**Collectin-12 (COLEC12), Macaca mulatta**

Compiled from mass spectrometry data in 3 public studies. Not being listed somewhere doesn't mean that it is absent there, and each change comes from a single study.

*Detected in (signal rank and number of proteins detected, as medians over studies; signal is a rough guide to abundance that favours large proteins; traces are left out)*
• cerebrospinal fluid	no. 380 of 750 (1 study)
• uterus	no. 2400 of 4800 (1 study)
• hypothalamus	no. 3700 of 6100 (1 study)

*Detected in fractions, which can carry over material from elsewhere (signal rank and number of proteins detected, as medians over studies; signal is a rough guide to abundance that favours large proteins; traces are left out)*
• amniotic fluid, depleted of abundant proteins	no. 210 of 1300 (1 study)

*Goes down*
• albumin-depleted amniotic fluid from pregnant rhesus macaques | gestation day 110 vs day 85 | 1.7x (n=7)
• albumin-depleted amniotic fluid from pregnant rhesus macaques | gestation day 135 vs day 85 | 1.8x (n=7)